== ywiB, Uncharacterized beta-barrel protein YwiB in Bacillus subtilis ==

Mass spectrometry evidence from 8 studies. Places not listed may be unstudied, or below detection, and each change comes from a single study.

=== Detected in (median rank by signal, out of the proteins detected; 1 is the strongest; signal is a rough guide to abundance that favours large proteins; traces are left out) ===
  cultured cells | no. 810 of 1700 (5 studies, 670 to 1000)
  spores | no. 870 of 1800 (1 study)
  spores and germinating cells | no. 800 of 1500 (1 study)
  pellicle biofilm | no. 1400 of 2500 (1 study)

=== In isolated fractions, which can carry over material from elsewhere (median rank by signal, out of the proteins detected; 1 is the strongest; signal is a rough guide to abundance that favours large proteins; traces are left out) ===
  cultured cells, soluble fraction | no. 350 of 1700 (1 study)

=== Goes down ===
  Bacillus subtilis 168 cells grown in LB | transition phase vs late exponential phase, wild type | 2.1× (n=4)